== TIC110 (110 kDa translocon at the inner membrane of chloroplasts___(1 of 1) PF16940 - Chloroplast envelope transporter (Tic110)), Chlamydomonas reinhardtii ==

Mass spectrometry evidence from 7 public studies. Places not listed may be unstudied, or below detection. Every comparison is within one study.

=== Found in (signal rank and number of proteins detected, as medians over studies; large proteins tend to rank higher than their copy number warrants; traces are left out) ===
cultured cells — rank 500 of 2400 (6 studies, 240 to 730)

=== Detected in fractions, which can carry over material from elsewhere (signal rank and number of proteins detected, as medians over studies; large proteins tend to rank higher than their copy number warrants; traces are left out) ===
cultured cells, thylakoid membranes — rank 100 of 1300 (1 study)

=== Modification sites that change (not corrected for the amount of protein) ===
S877 phosphorylation (CHLRE_10g452450v5): high light for 24 h vs normal light, in Chlamydomonas reinhardtii cells grown photoautotrophically in TP medium (strains CC-124, CC-125 and CC-4375 IFT46::YFP): 3.1-fold higher (n=12)